# Dis3l2 – DIS3-like exonuclease 2, Rattus norvegicus

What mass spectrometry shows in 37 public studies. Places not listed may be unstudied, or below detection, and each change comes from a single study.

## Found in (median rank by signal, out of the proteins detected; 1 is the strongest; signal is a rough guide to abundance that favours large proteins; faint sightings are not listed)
  medial prefrontal cortex	#1400 of 4500 (1 study)
  oligodendrocyte precursor cells	#1300 of 3400 (1 study)
  primitive heart tube	#1900 of 7100 (1 study)
  frontal cortex	#1900 of 5800 (2 studies)
  heart primordium	#2200 of 7200 (1 study)
  brain	#2100 of 6100 (2 studies, 1400 to 2800)
  nucleus accumbens	#2100 of 5900 (2 studies, 1900 to 2300)
  liver	#1800 of 4100 (4 studies, 380 to 2800)
  INS-1E cells	#2900 of 10000 (1 study)
  heart	#2500 of 6400 (3 studies, 2200 to 3300)
  thymus	#2000 of 3800 (1 study)
  cortical neurons	#2200 of 4700 (1 study)
  spinal cord	#2700 of 6700 (2 studies, 2300 to 3200)
  cardiomyocytes	#2500 of 5500 (1 study)
  prostate	#2100 of 3900 (1 study)
  hippocampus	#2600 of 5600 (5 studies, 1700 to 3200)
  cerebellar white matter	#2400 of 4900 (1 study)
  neurointermediate lobe of pituitary	#3100 of 7400 (2 studies, 2600 to 3600)
  kidney	#3200 of 7600 (2 studies, 2900 to 3500)
  NR8383 cells	#2800 of 6000 (1 study)
  trigeminal ganglion	#2600 of 4800 (1 study)
  right atrium	#3100 of 5700 (1 study)
  cerebellum molecular layer	#2900 of 5100 (1 study)
  left atrium	#3100 of 5600 (1 study)
  right ventricle	#3000 of 5300 (1 study)
  left ventricle	#3100 of 5400 (1 study)
  Sertoli cells	#2900 of 4400 (1 study)
  medial amygdala	#3100 of 4500 (1 study)
  cultured neuronal cells	#4200 of 6300 (1 study)
  glomerulus	#4200 of 6200 (1 study)

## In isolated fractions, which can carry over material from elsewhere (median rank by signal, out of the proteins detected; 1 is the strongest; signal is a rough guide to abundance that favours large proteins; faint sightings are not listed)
  INS-1E cells, cytoplasm	#1200 of 6800 (1 study)

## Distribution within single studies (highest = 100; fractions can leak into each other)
  fractions of INS-1E cells: cytoplasm 100, whole 27, nucleus 10, membranes 4

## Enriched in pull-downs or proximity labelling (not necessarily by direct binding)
  RNA-interactome-capture pull-downs from cultured neonatal rat cardiomyocytes; UV crosslinked vs non-crosslinked, phenylephrine-treated cells: 4.1x (n=2)

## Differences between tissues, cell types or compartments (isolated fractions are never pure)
  Rattus norvegicus INS-1E cells; cytoplasm vs total lysate: 2.8x higher (n=3)
  Rattus norvegicus INS-1E cells; membrane fraction vs total lysate: 7.9x lower (n=3)
  Rattus norvegicus INS-1E cells; nucleus vs total lysate: 2.9x lower (n=3)